Mus musculus Carboxy-terminal domain RNA polymerase II polypeptide A small phosphatase 2 (Ctdsp2) [Q8BX07]

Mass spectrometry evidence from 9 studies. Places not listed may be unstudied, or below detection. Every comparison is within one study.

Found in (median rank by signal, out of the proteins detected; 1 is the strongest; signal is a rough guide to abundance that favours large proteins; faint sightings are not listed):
- Hepa 1-6 cells: rank 5000 of 7800 (1 study)
- glomeruli: rank 6700 of 9700 (1 study)

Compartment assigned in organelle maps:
- plasma membrane (UniProt gives nucleus): E14TG2a cells

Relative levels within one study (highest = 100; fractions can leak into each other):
- fractions of 4T1 cells: 2800 g pellet 100, blebbisomes 26, small extracellular vesicles 14, large extracellular vesicles 9

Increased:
- 14-week-old vs 4-week-old females, in sciatic nerve of C57BL/6J mice: 1.8x (n=3)

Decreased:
- Myc knockout vs control, in splenic follicular B cells from mice, sorted and activated in culture with anti-IgM and IL-4 for 24 h: quantified only in Control (n=3)

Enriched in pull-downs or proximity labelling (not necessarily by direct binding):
- astrocyte TurboID pull-down vs tdTomato control pull-down, both PBS-injected, in streptavidin pull-downs of biotinylated proteins from cortex of adult mice with astrocyte-specific AAV expression: quantified only in TurboID PBS (n=3)
- astrocyte TurboID pull-down vs tdTomato control pull-down, both LPS-injected, in streptavidin pull-downs of biotinylated proteins from cortex of adult mice with astrocyte-specific AAV expression: quantified only in TurboID LPS (n=3)
- C15-TurboID proximity labeling vs 802-TurboID control, in streptavidin pull-downs from mouse cells expressing ectromelia virus C15 protein constructs: 2.4x (n=5)
- PSD95 intrabody-TurboID vs control TurboID, wild-type mice, 1 month, in biotinylated proteins captured from hippocampal CA1 pyramidal neurons of mice: 3.1x (n=4)
- PSD95 intrabody-TurboID vs control TurboID, AppNL-G-F mice, 1 month, in biotinylated proteins captured from hippocampal CA1 pyramidal neurons of mice: 2.9x (n=4)
- PSD95 intrabody-TurboID vs control TurboID, wild-type mice, 6 months, in biotinylated proteins captured from hippocampal CA1 pyramidal neurons of mice: 4.7x (n=4)
- PSD95 intrabody-TurboID vs control TurboID, AppNL-G-F mice, 6 months, in biotinylated proteins captured from hippocampal CA1 pyramidal neurons of mice: 5.4x (n=4); this study has 3 more such comparisons